**Mitochondrial calcium uniporter (MCU) in Bos taurus [A0A3Q1LR77]**

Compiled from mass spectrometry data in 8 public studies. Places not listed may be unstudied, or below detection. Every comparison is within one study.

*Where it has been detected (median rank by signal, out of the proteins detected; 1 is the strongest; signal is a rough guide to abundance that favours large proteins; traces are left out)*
- kidney: rank 1100 of 5200 (1 study)
- sperm: rank 1400 of 2500 (1 study)
- granulosa cells: rank 1900 of 4100 (1 study)
- myoblasts: rank 2200 of 4800 (1 study)
- anterior pituitary: rank 2100 of 3800 (1 study)
- arcuate nucleus: rank 2300 of 4300 (1 study)
- MDBK cells (Bos taurus with Caprine alphaherpesvirus 1): rank 2100 of 3100 (1 study)
- MDBK cells: rank 2200 of 3100 (1 study)

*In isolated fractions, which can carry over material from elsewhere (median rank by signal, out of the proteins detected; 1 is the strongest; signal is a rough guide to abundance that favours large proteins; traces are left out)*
- heart, mitochondria: rank 860 of 3500 (1 study)

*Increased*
- primary bovine myoblast lines derived from skeletal muscle and expanded in culture; conventional differentiation medium vs undifferentiated myoblasts in myoblast medium: 2.2× (n=2)